Title: Cer 18:2;O2/24:0;O

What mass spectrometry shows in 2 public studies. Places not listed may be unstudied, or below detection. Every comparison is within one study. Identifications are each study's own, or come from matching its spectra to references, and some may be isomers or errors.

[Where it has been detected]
• bone (Homo sapiens); 1 study
• intestinal lumen (Homo sapiens); 1 study
• stool (Homo sapiens); 1 study